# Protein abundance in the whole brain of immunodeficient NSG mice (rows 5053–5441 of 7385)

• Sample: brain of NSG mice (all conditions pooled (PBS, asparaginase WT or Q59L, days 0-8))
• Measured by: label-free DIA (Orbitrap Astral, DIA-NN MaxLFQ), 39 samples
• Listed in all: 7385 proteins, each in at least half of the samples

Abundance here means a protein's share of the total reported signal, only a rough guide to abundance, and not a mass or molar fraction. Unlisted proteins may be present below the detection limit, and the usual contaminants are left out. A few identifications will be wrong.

• Cplx3, Complexin-3: 16 ppm, detected in 33 of 39
• Qtrt1, Queuine tRNA-ribosyltransferase catalytic subunit 1: 16 ppm, detected in 36 of 39
• Zmiz2, Zinc finger MIZ domain-containing protein 2: 15 ppm, detected in 37 of 39
• Chadl, Chondroadherin-like protein: 15 ppm
• Cmtm4, CKLF-like MARVEL transmembrane domain-containing protein 4: 15 ppm, detected in 36 of 39
• Elapor2, Endosome/lysosome-associated apoptosis and autophagy regulator family member 2: 15 ppm
• Sgsm3, Small G protein signaling modulator 3: 15 ppm, detected in 38 of 39
• Mtss1, Protein MTSS 1: 15 ppm
• Xiap, E3 ubiquitin-protein ligase XIAP: 15 ppm, detected in 38 of 39
• Yap1, Transcriptional coactivator YAP1: 15 ppm
• Nudt18, 8-oxo-dGDP phosphatase NUDT18: 15 ppm
• Jakmip1, Janus kinase and microtubule-interacting protein 1: 15 ppm
• Ankrd44, Serine/threonine-protein phosphatase 6 regulatory ankyrin repeat subunit B: 15 ppm, detected in 38 of 39
• Pomp, Proteasome maturation protein: 15 ppm, detected in 35 of 39
• Tdrp, Testis development-related protein: 15 ppm
• Ttc5, Tetratricopeptide repeat protein 5: 15 ppm
• Dock5, Dedicator of cytokinesis protein 5: 15 ppm, detected in 38 of 39
• Kif1b, Kinesin-like protein KIF1B: 15 ppm
• Tbr1, T-box brain protein 1: 15 ppm, detected in 34 of 39
• Wwc2, Protein WWC2: 15 ppm
• Nup35, Nucleoporin NUP35: 15 ppm
• Clock, Circadian locomoter output cycles protein kaput: 15 ppm, detected in 27 of 39
• Tmem222, Transmembrane protein 222: 15 ppm
• Nrp1, Neuropilin-1: 15 ppm, detected in 38 of 39
• Ubr2, E3 ubiquitin-protein ligase UBR2: 15 ppm
• Tab1, TGF-beta-activated kinase 1 and MAP3K7-binding protein 1: 15 ppm
• B4gat1, Beta-1,4-glucuronyltransferase 1: 15 ppm, detected in 37 of 39
• Cnnm3, Metal transporter CNNM3: 15 ppm, detected in 38 of 39
• Lipt2, Octanoyl-[acyl-carrier-protein]:protein N-octanoyltransferase LIPT2, mitochondrial: 15 ppm, detected in 37 of 39
• Fen1, Flap endonuclease 1: 15 ppm, detected in 38 of 39
• Dym, Dymeclin: 15 ppm, detected in 33 of 39
• Serac1, Protein SERAC1: 15 ppm
• Ankrd13a, Ankyrin repeat domain-containing protein 13A: 15 ppm
• Ulk3, Serine/threonine-protein kinase ULK3: 15 ppm
• Dnajc8, DnaJ homolog subfamily C member 8: 15 ppm
• Fgfr1op2, FGFR1 oncogene partner 2 homolog: 15 ppm, detected in 38 of 39
• Nufip2, FMR1-interacting protein NUFIP2: 15 ppm
• Txnl4a, Thioredoxin-like protein 4A: 15 ppm
• Rbbp5, Retinoblastoma-binding protein 5: 15 ppm
• Ppp2r2b, Serine/threonine-protein phosphatase 2A 55 kDa regulatory subunit B beta isoform: 15 ppm
• Fam117b, Protein FAM117B: 15 ppm
• Zcchc8, Zinc finger CCHC domain-containing protein 8: 15 ppm, detected in 38 of 39
• Q3U595, Synaptic plasticity regulator PANTS: 15 ppm, detected in 38 of 39
• Rpl11, Large ribosomal subunit protein uL5: 15 ppm, detected in 36 of 39
• Cpsf2, Cleavage and polyadenylation specificity factor subunit 2: 15 ppm, detected in 35 of 39
• Polr2c, DNA-directed RNA polymerase II subunit RPB3: 15 ppm, detected in 38 of 39
• Rbm5, RNA-binding protein 5: 15 ppm, detected in 37 of 39
• Naalad2, N-acetylated-alpha-linked acidic dipeptidase 2: 15 ppm, detected in 33 of 39
• Ubac2, Ubiquitin-associated domain-containing protein 2: 15 ppm, detected in 36 of 39
• Dusp28, Dual specificity phosphatase 28: 15 ppm, detected in 38 of 39
• Sirt4, NAD-dependent protein lipoamidase sirtuin-4, mitochondrial: 15 ppm, detected in 38 of 39
• Ftl1, Ferritin light chain 1: 15 ppm, detected in 38 of 39
• Dffa, DNA fragmentation factor subunit alpha: 15 ppm, detected in 33 of 39
• Glyctk, Glycerate kinase: 15 ppm, detected in 36 of 39
• Fbxo4, F-box only protein 4: 15 ppm
• Golga1, Golgin subfamily A member 1: 15 ppm
• Txnrd2, Thioredoxin reductase 2, mitochondrial: 15 ppm
• Prkci, Protein kinase C iota type: 15 ppm, detected in 38 of 39
• Mctp1, Multiple C2 and transmembrane domain-containing protein 1: 15 ppm
• Rnf20, E3 ubiquitin-protein ligase BRE1A: 15 ppm
• Smpdl3a, Cyclic GMP-AMP phosphodiesterase SMPDL3A: 15 ppm
• Prex2, Phosphatidylinositol 3,4,5-trisphosphate-dependent Rac exchanger 2 protein: 15 ppm, detected in 38 of 39
• Mvb12a, Multivesicular body subunit 12A: 15 ppm, detected in 30 of 39
• Spg21, Maspardin: 15 ppm, detected in 35 of 39
• Kcnb2, Potassium voltage-gated channel subfamily B member 2: 15 ppm, detected in 34 of 39
• Psd4, PH and SEC7 domain-containing protein 4: 15 ppm, detected in 32 of 39
• Grid1, Glutamate receptor ionotropic, delta-1: 15 ppm, detected in 38 of 39
• Stat5b, Signal transducer and activator of transcription 5B: 15 ppm
• Elapor1, Endosome/lysosome-associated apoptosis and autophagy regulator 1: 15 ppm, detected in 28 of 39
• Serpinb1b, Leukocyte elastase inhibitor B: 15 ppm, detected in 34 of 39
• Itpkb, Kinase: 15 ppm
• Rasa2, Ras GTPase-activating protein 2: 15 ppm, detected in 37 of 39
• Efnb1, Ephrin-B1: 15 ppm, detected in 31 of 39
• Exoc6, Exocyst complex component 6: 15 ppm, detected in 38 of 39
• Bst2, Bone marrow stromal antigen 2: 15 ppm, detected in 27 of 39
• Mast4, Microtubule-associated serine/threonine-protein kinase 4: 15 ppm
• Cpne5, Copine-5: 15 ppm, detected in 37 of 39
• Slc12a7, Solute carrier family 12 member 7: 15 ppm, detected in 27 of 39
• Casp1, Caspase-1: 15 ppm, detected in 37 of 39
• Vasp, Vasodilator-stimulated phosphoprotein: 15 ppm
• Gtf2b, Transcription initiation factor IIB: 15 ppm
• Gdap2, Ganglioside-induced differentiation-associated protein 2: 15 ppm, detected in 35 of 39
• Lyrm7, Complex III assembly factor LYRM7: 15 ppm, detected in 35 of 39
• Eif4enif1, Eukaryotic translation initiation factor 4E transporter: 15 ppm, detected in 37 of 39
• Rnf220, E3 ubiquitin-protein ligase Rnf220: 15 ppm, detected in 35 of 39
• Celf3, CUGBP Elav-like family member 3: 15 ppm, detected in 30 of 39
• Crnkl1, Crooked neck-like protein 1: 15 ppm
• Stk4, Serine/threonine-protein kinase 4: 15 ppm, detected in 37 of 39
• Ica1l, Islet cell autoantigen 1-like protein: 15 ppm
• Itga1, Integrin alpha-1: 15 ppm
• Cmip, C-Maf-inducing protein: 15 ppm, detected in 37 of 39
• Kank4, KN motif and ankyrin repeat domain-containing protein 4: 15 ppm
• Ptpn4, Tyrosine-protein phosphatase non-receptor type 4: 15 ppm
• Pdzd11, PDZ domain-containing protein 11: 15 ppm, detected in 38 of 39
• Ankrd63, Ankyrin repeat domain-containing protein 63: 15 ppm, detected in 33 of 39
• Ercc4, DNA repair endonuclease XPF: 15 ppm, detected in 37 of 39
• Plrg1, Pleiotropic regulator 1: 15 ppm, detected in 37 of 39
• Ogfrl1, Opioid growth factor receptor-like protein 1: 15 ppm
• Zmynd8, Zinc finger, MYND-type containing 8: 15 ppm
• Gjb1, Gap junction beta-1 protein: 15 ppm, detected in 27 of 39
• Mrps21, Small ribosomal subunit protein bS21m: 15 ppm, detected in 31 of 39
• Aldh1a2, Retinal dehydrogenase 2: 15 ppm, detected in 37 of 39
• Bola3, BolA-like protein 3: 15 ppm, detected in 37 of 39
• Mest, Mesoderm-specific transcript protein: 15 ppm
• Nup160, Nuclear pore complex protein Nup160: 15 ppm, detected in 38 of 39
• Ankrd34b, Ankyrin repeat domain-containing protein 34B: 15 ppm
• Psmg1, Proteasome assembly chaperone 1: 15 ppm, detected in 38 of 39
• Ybx3, Y-box-binding protein 3: 15 ppm, detected in 35 of 39
• Cybc1, Cytochrome b-245 chaperone 1: 15 ppm, detected in 36 of 39
• Mocs2, Molybdopterin synthase catalytic subunit: 15 ppm, detected in 38 of 39
• Clcc1, Chloride channel CLIC-like protein 1: 15 ppm
• Tbc1d7, TBC1 domain family member 7: 15 ppm, detected in 38 of 39
• Dapk1, Death-associated protein kinase 1: 15 ppm, detected in 36 of 39
• Ppil2, RING-type E3 ubiquitin-protein ligase PPIL2: 15 ppm, detected in 35 of 39
• Ap4s1, AP-4 complex subunit sigma-1: 15 ppm
• Rab28, Ras-related protein Rab-28: 15 ppm
• Tiam2, Rho guanine nucleotide exchange factor TIAM2: 15 ppm, detected in 36 of 39
• Ppp1r13b, Apoptosis-stimulating of p53 protein 1: 15 ppm, detected in 38 of 39
• Isy1, Pre-mRNA-splicing factor ISY1 homolog: 15 ppm, detected in 38 of 39
• Fam20b, Glycosaminoglycan xylosylkinase: 15 ppm, detected in 30 of 39
• Abca3, Phospholipid-transporting ATPase ABCA3: 15 ppm, detected in 37 of 39
• Mvb12b, Multivesicular body subunit 12B: 15 ppm
• Cstf1, Cleavage stimulation factor subunit 1: 15 ppm, detected in 37 of 39
• Arl6ip4, ADP-ribosylation factor-like protein 6-interacting protein 4: 15 ppm
• Atad2, ATPase family AAA domain-containing protein 2: 15 ppm, detected in 37 of 39
• Magee1, Melanoma-associated antigen E1: 15 ppm
• Zranb2, Zinc finger Ran-binding domain-containing protein 2: 15 ppm
• Cartpt, Cocaine- and amphetamine-regulated transcript protein: 15 ppm, detected in 25 of 39
• Sorcs3, VPS10 domain-containing receptor SorCS3: 15 ppm, detected in 38 of 39
• Mkln1, Muskelin: 15 ppm
• Amigo1, Amphoterin-induced protein 1: 15 ppm
• Col6a1, Collagen alpha-1(VI) chain: 15 ppm, detected in 38 of 39
• Ppp1r3g, Protein phosphatase 1 regulatory subunit 3G: 15 ppm, detected in 36 of 39
• Gfod2, Glucose-fructose oxidoreductase domain-containing protein 2: 15 ppm, detected in 34 of 39
• Sun1, SUN domain-containing protein 1: 15 ppm
• Cuedc1, CUE domain-containing protein 1: 15 ppm
• Ptcd2, Pentatricopeptide repeat-containing protein 2, mitochondrial: 15 ppm
• Slc25a40, Mitochondrial glutathione transporter SLC25A40: 15 ppm, detected in 36 of 39
• Samd14, Sterile alpha motif domain-containing protein 14: 15 ppm
• Rbm38, RNA-binding protein 38: 15 ppm, detected in 33 of 39
• Gatb, Glutamyl-tRNA(Gln) amidotransferase subunit B, mitochondrial: 15 ppm
• Fgd4, FYVE, RhoGEF and PH domain-containing protein 4: 15 ppm
• Rtf2, Replication termination factor 2: 15 ppm, detected in 38 of 39
• Mrps33, Small ribosomal subunit protein mS33: 15 ppm, detected in 38 of 39
• Trrap, Transformation/transcription domain-associated protein: 15 ppm
• Tigar, Fructose-2,6-bisphosphatase TIGAR: 15 ppm, detected in 38 of 39
• Slc35g2, Solute carrier family 35 member G2: 15 ppm, detected in 37 of 39
• Smchd1, Structural maintenance of chromosomes flexible hinge domain-containing protein 1: 15 ppm
• Jakmip3, Janus kinase and microtubule-interacting protein 3: 15 ppm
• Poglut3, Protein O-glucosyltransferase 3: 15 ppm, detected in 36 of 39
• Filip1l, Filamin A-interacting protein 1-like: 15 ppm, detected in 20 of 39
• Rapgef5, Rap guanine nucleotide exchange factor 5: 15 ppm, detected in 37 of 39
• Mcat, Malonyl-CoA-acyl carrier protein transacylase, mitochondrial: 15 ppm
• Ilkap, Integrin-linked kinase-associated serine/threonine phosphatase 2C: 15 ppm
• Plekha7, Pleckstrin homology domain-containing family A member 7: 15 ppm
• Crybb1, Beta-crystallin B1: 15 ppm, detected in 37 of 39
• Mrps10, Small ribosomal subunit protein uS10m: 15 ppm
• Nmi, N-myc-interactor: 15 ppm, detected in 30 of 39
• Anapc1, Anaphase-promoting complex subunit 1: 15 ppm
• Tfip11, Tuftelin-interacting protein 11: 15 ppm, detected in 38 of 39
• Zfyve9, Zinc finger FYVE domain-containing protein: 15 ppm
• Irf3, Interferon regulatory factor 3: 15 ppm, detected in 35 of 39
• Slain2, SLAIN motif-containing protein 2: 15 ppm
• Tmem160, Transmembrane protein 160: 14 ppm, detected in 38 of 39
• Arap2, Arf-GAP with Rho-GAP domain, ANK repeat and PH domain-containing protein 2: 14 ppm
• Dhx38, Pre-mRNA-splicing factor ATP-dependent RNA helicase PRP16: 14 ppm
• Parg, Poly(ADP-ribose) glycohydrolase: 14 ppm
• Ero1b, ERO1-like protein beta: 14 ppm, detected in 36 of 39
• Tmem63a, Mechanosensitive cation channel TMEM63A: 14 ppm, detected in 28 of 39
• Tifa, TRAF-interacting protein with FHA domain-containing protein A: 14 ppm, detected in 37 of 39
• Lrrc1, Leucine-rich repeat-containing protein 1: 14 ppm, detected in 36 of 39
• Atg13, Autophagy-related protein 13: 14 ppm
• Arhgap31, Rho GTPase-activating protein 31: 14 ppm, detected in 36 of 39
• Tenm3, Teneurin-3: 14 ppm, detected in 37 of 39
• Ctnna3, Catenin alpha-3: 14 ppm, detected in 35 of 39
• Htatip2, Protein HTATIP2: 14 ppm, detected in 31 of 39
• Mettl13, eEF1A lysine and N-terminal methyltransferase: 14 ppm
• Top3b, DNA topoisomerase 3-beta-1: 14 ppm
• Sec61g, Protein transport protein Sec61 subunit gamma: 14 ppm
• Pcid2, PCI domain-containing protein 2: 14 ppm
• Cggbp1, CGG triplet repeat-binding protein 1: 14 ppm
• Mcc, Mutated in colorectal cancers: 14 ppm, detected in 36 of 39
• Pex7, Peroxisomal targeting signal 2 receptor: 14 ppm, detected in 27 of 39
• Nes, Nestin: 14 ppm, detected in 37 of 39
• Frmpd3, FERM and PDZ domain containing 3: 14 ppm
• Mtmr10, Myotubularin-related protein 10: 14 ppm, detected in 34 of 39
• Slitrk5, SLIT and NTRK-like protein 5: 14 ppm, detected in 37 of 39
• Ngly1, Peptide-N(4)-(N-acetyl-beta-glucosaminyl)asparagine amidase: 14 ppm
• Traf7, E3 ubiquitin-protein ligase TRAF7: 14 ppm, detected in 33 of 39
• Msto1, Protein misato homolog 1: 14 ppm
• Rnf31, E3 ubiquitin-protein ligase RNF31: 14 ppm
• Tox2, TOX high mobility group box family member 2: 14 ppm, detected in 38 of 39
• Renbp, N-acylglucosamine 2-epimerase: 14 ppm, detected in 38 of 39
• Arb2a, Cotranscriptional regulator ARB2A: 14 ppm
• Pid1, PTB-containing, cubilin and LRP1-interacting protein: 14 ppm, detected in 31 of 39
• Osbpl7, Oxysterol-binding protein: 14 ppm
• Rasgrp1, RAS guanyl-releasing protein 1: 14 ppm, detected in 33 of 39
• Syt11, Synaptotagmin-11: 14 ppm, detected in 38 of 39
• Pag1, Phosphoprotein associated with glycosphingolipid-enriched microdomains 1: 14 ppm, detected in 37 of 39
• S100a13, Protein S100-A13: 14 ppm
• Cyb5r2, NADH-cytochrome b5 reductase 2: 14 ppm, detected in 38 of 39
• Fermt3, Fermitin family homolog 3: 14 ppm
• Nasp, Nuclear autoantigenic sperm protein: 14 ppm, detected in 38 of 39
• Trmt6, tRNA (adenine(58)-N(1))-methyltransferase non-catalytic subunit TRM6: 14 ppm, detected in 38 of 39
• Prom1, Prominin-1: 14 ppm, detected in 38 of 39
• Iqcb1, IQ calmodulin-binding motif-containing protein 1: 14 ppm
• Commd8, COMM domain-containing protein 8: 14 ppm
• Cdkn2aipnl, CDKN2AIP N-terminal-like protein: 14 ppm, detected in 35 of 39
• Epm2a, Laforin: 14 ppm, detected in 38 of 39
• Ppwd1, Peptidylprolyl isomerase domain and WD repeat-containing protein 1: 14 ppm
• Wipf1, WAS/WASL-interacting protein family member 1: 14 ppm
• Ston2, Stonin-2: 14 ppm
• Gchfr, GTP cyclohydrolase 1 feedback regulatory protein: 14 ppm, detected in 29 of 39
• Spred1, Sprouty-related, EVH1 domain-containing protein 1: 14 ppm
• Cblb, E3 ubiquitin-protein ligase CBL-B: 14 ppm
• Rbck1, RanBP-type and C3HC4-type zinc finger-containing protein 1: 14 ppm
• Dennd5b, DENN domain-containing protein 5B: 14 ppm, detected in 36 of 39
• Acot1, Acyl-coenzyme A thioesterase 1: 14 ppm
• Stag1, Cohesin subunit SA-1: 14 ppm, detected in 35 of 39
• Ppfibp2, Liprin-beta-2: 14 ppm, detected in 31 of 39
• Bltp3a, Bridge-like lipid transfer protein family member 3A: 14 ppm
• Fchsd2, F-BAR and double SH3 domains protein 2: 14 ppm
• Lrp4, Low-density lipoprotein receptor-related protein 4: 14 ppm, detected in 37 of 39
• Mbd2, Methyl-CpG-binding domain protein 2: 14 ppm, detected in 32 of 39
• Zdbf2, DBF4-type zinc finger-containing protein 2 homolog: 14 ppm, detected in 37 of 39
• Abcc5, ATP-binding cassette sub-family C member 5: 14 ppm, detected in 33 of 39
• Nfyc, Nuclear transcription factor Y subunit gamma: 14 ppm, detected in 36 of 39
• Stard5, StAR-related lipid transfer protein 5: 14 ppm, detected in 38 of 39
• Aaas, Aladin: 14 ppm
• Plek, Pleckstrin: 14 ppm
• Vav3, Guanine nucleotide exchange factor VAV3: 14 ppm, detected in 35 of 39
• Rnf181, E3 ubiquitin-protein ligase RNF181: 14 ppm
• Xkr7, XK-related protein 7: 14 ppm, detected in 36 of 39
• Rnf2, E3 ubiquitin-protein ligase RING2: 14 ppm
• Nckap1l, Nck-associated protein 1-like: 14 ppm, detected in 36 of 39
• Elovl4, Very long chain fatty acid elongase 4: 14 ppm, detected in 33 of 39
• Vwf, von Willebrand factor: 14 ppm, detected in 37 of 39
• Rprd2, Regulation of nuclear pre-mRNA domain-containing protein 2: 14 ppm
• Mief1, Mitochondrial dynamics protein MID51: 14 ppm, detected in 32 of 39
• Tmem245, Transmembrane protein 245: 14 ppm, detected in 37 of 39
• Engase, Cytosolic endo-beta-N-acetylglucosaminidase: 14 ppm
• Dhfr, Dihydrofolate reductase: 14 ppm
• Ttpal, Alpha-tocopherol transfer protein-like: 14 ppm, detected in 37 of 39
• Sybu, Syntabulin: 14 ppm
• Mybpc1, Myosin-binding protein C, slow-type: 14 ppm, detected in 25 of 39
• Rasip1, Ras-interacting protein 1: 14 ppm, detected in 35 of 39
• Ppfibp1, Liprin-beta-1: 14 ppm, detected in 36 of 39
• Pik3r2, Phosphatidylinositol 3-kinase regulatory subunit beta: 14 ppm
• Pla2g4e, Cytosolic phospholipase A2 epsilon: 14 ppm, detected in 38 of 39
• Tomm20, Mitochondrial import receptor subunit TOM20 homolog: 14 ppm, detected in 37 of 39
• Spag7, Sperm-associated antigen 7: 14 ppm, detected in 29 of 39
• Hax1, HCLS1-associated protein X-1: 14 ppm, detected in 27 of 39
• Sh2d3c, SH2 domain-containing protein 3C: 14 ppm
• Pde4a, 3',5'-cyclic-AMP phosphodiesterase 4A: 14 ppm, detected in 38 of 39
• Myo9b, Unconventional myosin-IXb: 14 ppm, detected in 35 of 39
• Prrc1, Protein PRRC1: 14 ppm
• Fbxw5, F-box/WD repeat-containing protein 5: 14 ppm, detected in 37 of 39
• Ferry3, FERRY endosomal RAB5 effector complex subunit 3: 14 ppm
• Scaf1, Splicing factor, arginine/serine-rich 19: 14 ppm
• Wdr33, pre-mRNA 3' end processing protein WDR33: 14 ppm
• Pald1, Paladin: 14 ppm, detected in 36 of 39
• Arl10, ADP-ribosylation factor-like protein 10: 14 ppm, detected in 32 of 39
• Slc7a1, High affinity cationic amino acid transporter 1: 14 ppm, detected in 36 of 39
• Lgi4, Leucine-rich repeat LGI family member 4: 14 ppm
• Fgfr2, Fibroblast growth factor receptor 2: 14 ppm, detected in 37 of 39
• Acad12, Acyl-Coenzyme A dehydrogenase family, member 12: 14 ppm, detected in 29 of 39
• Nelfb, Negative elongation factor B: 14 ppm
• Etnppl, Ethanolamine-phosphate phospho-lyase: 14 ppm, detected in 34 of 39
• Nt5c3b, 7-methylguanosine phosphate-specific 5'-nucleotidase: 14 ppm, detected in 38 of 39
• Dync2h1, Cytoplasmic dynein 2 heavy chain 1: 14 ppm, detected in 38 of 39
• Tnrc6b, Trinucleotide repeat-containing gene 6B protein: 14 ppm
• Myof, Myoferlin: 14 ppm, detected in 38 of 39
• Lias, Lipoyl synthase, mitochondrial: 14 ppm, detected in 33 of 39
• Abcc4, ATP-binding cassette sub-family C member 4: 14 ppm, detected in 38 of 39
• Hk2, Hexokinase-2: 14 ppm, detected in 30 of 39
• Ctss, Cathepsin S: 14 ppm, detected in 37 of 39
• Ppp1r16b, Protein phosphatase 1 regulatory inhibitor subunit 16B: 14 ppm
• Desi1, Desumoylating isopeptidase 1: 14 ppm, detected in 21 of 39
• Ecm1, Extracellular matrix protein 1: 14 ppm, detected in 27 of 39
• Gjc2, Gap junction gamma-2 protein: 14 ppm, detected in 36 of 39
• Dock2, Dedicator of cytokinesis protein 2: 14 ppm, detected in 38 of 39
• Clcn7, H(+)/Cl(-) exchange transporter 7: 14 ppm, detected in 32 of 39
• Naa30, N-alpha-acetyltransferase 30: 14 ppm, detected in 38 of 39
• Dao, D-amino-acid oxidase: 14 ppm, detected in 22 of 39
• Plod1, Procollagen-lysine,2-oxoglutarate 5-dioxygenase 1: 14 ppm, detected in 27 of 39
• Wdtc1, WD and tetratricopeptide repeats protein 1: 14 ppm, detected in 31 of 39
• Mrtfa, Myocardin-related transcription factor A: 14 ppm
• Sepsecs, O-phosphoseryl-tRNA(Sec) selenium transferase: 14 ppm, detected in 38 of 39
• Smad1, Mothers against decapentaplegic homolog 1: 14 ppm
• Pdss2, All trans-polyprenyl-diphosphate synthase PDSS2: 14 ppm, detected in 29 of 39
• Atp11a, Phospholipid-transporting ATPase IH: 14 ppm, detected in 32 of 39
• Caskin2, Caskin-2: 14 ppm
• Garem1, GRB2-associated and regulator of MAPK protein: 14 ppm, detected in 38 of 39
• Diablo, Diablo IAP-binding mitochondrial protein: 14 ppm, detected in 37 of 39
• Slc27a3, Long-chain fatty acid transport protein 3: 14 ppm, detected in 30 of 39
• Pds5a, Sister chromatid cohesion protein PDS5 homolog A: 14 ppm, detected in 38 of 39
• Mrpl23, Large ribosomal subunit protein uL23m: 14 ppm
• Fmod, Fibromodulin: 14 ppm, detected in 35 of 39
• Mblac1, Metallo-beta-lactamase domain-containing protein 1: 14 ppm, detected in 38 of 39
• Spag1, Sperm-associated antigen 1: 14 ppm
• Fmo1, Flavin-containing monooxygenase 1: 14 ppm, detected in 38 of 39
• Tmem87a, Transmembrane protein 87A: 14 ppm, detected in 32 of 39
• Wwp2, NEDD4-like E3 ubiquitin-protein ligase WWP2: 14 ppm
• Plekhd1, Pleckstrin homology domain-containing family D member 1: 14 ppm, detected in 33 of 39
• Cox19, Cytochrome c oxidase assembly protein COX19: 14 ppm, detected in 29 of 39
• Anks1a, Ankyrin repeat and SAM domain-containing protein 1A: 14 ppm
• Dysf, Dysferlin: 14 ppm, detected in 34 of 39
• Mtmr12, Myotubularin-related protein 12: 13 ppm, detected in 37 of 39
• Eif2b1, Translation initiation factor eIF2B subunit alpha: 13 ppm, detected in 37 of 39
• Pak4, Serine/threonine-protein kinase PAK 4: 13 ppm
• Grm8, Metabotropic glutamate receptor 8: 13 ppm, detected in 37 of 39
• Pml, Protein PML: 13 ppm, detected in 28 of 39
• Atad2b, ATPase family, AAA domain containing 2B: 13 ppm, detected in 34 of 39
• Camta1, Calmodulin-binding transcription activator 1: 13 ppm, detected in 36 of 39
• Trappc2, Trafficking protein particle complex subunit 2: 13 ppm, detected in 37 of 39
• Cldn5, Claudin-5: 13 ppm, detected in 30 of 39
• Svil, Supervillin: 13 ppm, detected in 38 of 39
• Gtpbp8, GTP-binding protein 8: 13 ppm
• Bltp2, Bridge-like lipid transfer protein family member 2: 13 ppm, detected in 38 of 39
• Fyco1, FYVE and coiled-coil domain-containing protein 1: 13 ppm, detected in 38 of 39
• Fam3c, Protein FAM3C: 13 ppm
• Ttc3, E3 ubiquitin-protein ligase TTC3: 13 ppm
• Osbpl3, Oxysterol-binding protein-related protein 3: 13 ppm, detected in 37 of 39
• Tmem106b, Transmembrane protein 106B: 13 ppm
• Atp11c, Phospholipid-transporting ATPase 11C: 13 ppm, detected in 36 of 39
• Daglb, Diacylglycerol lipase-beta: 13 ppm, detected in 22 of 39
• Specc1l, Cytospin-A: 13 ppm
• Dnah7c, Dynein axonemal heavy chain 7: 13 ppm, detected in 30 of 39
• Ctdnep1, CTD nuclear envelope phosphatase 1: 13 ppm, detected in 37 of 39
• Ep400, E1A-binding protein p400: 13 ppm
• Tpgs2, Tubulin polyglutamylase complex subunit 2: 13 ppm, detected in 31 of 39
• Vrk1, Serine/threonine-protein kinase VRK1: 13 ppm, detected in 32 of 39
• Mcf2l, Guanine nucleotide exchange factor DBS: 13 ppm
• Pes1, Pescadillo homolog: 13 ppm, detected in 30 of 39
• Gpc6, Glypican-6: 13 ppm
• Rfx3, Transcription factor RFX3: 13 ppm, detected in 30 of 39
• Eogt, EGF domain-specific O-linked N-acetylglucosamine transferase: 13 ppm, detected in 34 of 39
• Lemd2, LEM domain-containing protein 2: 13 ppm, detected in 36 of 39
• Otud7a, OTU domain-containing protein 7A: 13 ppm
• C1qtnf9, Complement C1q and tumor necrosis factor-related protein 9: 13 ppm, detected in 33 of 39
• Tub, Tubby protein: 13 ppm
• Trmt5, tRNA (guanine(37)-N(1))-methyltransferase: 13 ppm
• Grin2d, Glutamate receptor ionotropic, NMDA 2D: 13 ppm, detected in 33 of 39
• Galm, Galactose mutarotase: 13 ppm, detected in 38 of 39
• Atl3, Atlastin-3: 13 ppm, detected in 38 of 39
• Shc1, SHC-transforming protein 1: 13 ppm, detected in 37 of 39
• Slc37a4, Solute carrier family 37 (Glucose-6-phosphate transporter), member 4: 13 ppm, detected in 32 of 39
• Usp6nl, USP6 N-terminal-like protein: 13 ppm, detected in 37 of 39
• Glrb, Glycine receptor subunit beta: 13 ppm, detected in 34 of 39
• Yipf3, Protein YIPF3: 13 ppm, detected in 37 of 39
• Ccdc90b, Coiled-coil domain-containing protein 90B, mitochondrial: 13 ppm
• Pfdn4, Prefoldin subunit 4: 13 ppm
• Heph, Hephaestin: 13 ppm, detected in 37 of 39
• Lrfn3, Leucine-rich repeat and fibronectin type-III domain-containing protein 3: 13 ppm, detected in 38 of 39
• Rrp1, Ribosomal RNA processing protein 1 homolog A: 13 ppm, detected in 38 of 39
• Man2b2, Epididymis-specific alpha-mannosidase: 13 ppm
• Erap1, Endoplasmic reticulum aminopeptidase 1: 13 ppm
• Galnt16, Polypeptide N-acetylgalactosaminyltransferase 16: 13 ppm
• Gtf3c1, General transcription factor 3C polypeptide 1: 13 ppm
• Agtpbp1, Cytosolic carboxypeptidase 1: 13 ppm
• Spats2l, SPATS2-like protein: 13 ppm, detected in 32 of 39
• Gmeb2, Glucocorticoid modulatory element-binding protein 2: 13 ppm, detected in 34 of 39
• Unc45a, Protein unc-45 homolog A: 13 ppm, detected in 37 of 39
• Ttc33, Tetratricopeptide repeat protein 33: 13 ppm
• Pcdh19, Protocadherin-19: 13 ppm, detected in 35 of 39
• Prkcq, Protein kinase C theta type: 13 ppm, detected in 34 of 39
• Pcmtd2, Protein-L-isoaspartate O-methyltransferase domain-containing protein 2: 13 ppm
• Rabac1, Prenylated Rab acceptor protein 1: 13 ppm, detected in 37 of 39
• Gprasp1, G-protein coupled receptor-associated sorting protein 1: 13 ppm
• Tmprss5, Transmembrane protease serine 5: 13 ppm, detected in 28 of 39
• Tmtc3, Protein O-mannosyl-transferase TMTC3: 13 ppm, detected in 37 of 39
• Nlgn1, Neuroligin-1: 13 ppm, detected in 37 of 39
• Stau2, Double-stranded RNA-binding protein Staufen homolog 2: 13 ppm
• Tmem120a, Transmembrane protein 120A: 13 ppm, detected in 37 of 39
• Sms, Spermine synthase: 13 ppm
• Hgh1, Protein HGH1 homolog: 13 ppm
• Snx25, Sorting nexin-25: 13 ppm
• Nos3, Nitric oxide synthase 3: 13 ppm, detected in 32 of 39
• Tgs1, Trimethylguanosine synthase: 13 ppm, detected in 35 of 39
• Cntnap5a, Contactin-associated protein like 5-1: 13 ppm, detected in 38 of 39
• Tmcc1, Transmembrane and coiled-coil domains protein 1: 13 ppm
• Myo9a, Unconventional myosin-IXa: 13 ppm
• Pus1, Pseudouridylate synthase 1 homolog: 13 ppm, detected in 38 of 39
• Rtn2, Reticulon-2: 13 ppm, detected in 36 of 39
• Galnt17, Polypeptide N-acetylgalactosaminyltransferase 17: 13 ppm, detected in 38 of 39
• Decr2, Peroxisomal 2,4-dienoyl-CoA reductase [(3E)-enoyl-CoA-producing]: 13 ppm
• Mtmr3, Phosphatidylinositol-3,5-bisphosphate 3-phosphatase MTMR3: 13 ppm
• Mmp17, Matrix metalloproteinase-17: 13 ppm, detected in 34 of 39
• Yy1, Transcriptional repressor protein YY1: 13 ppm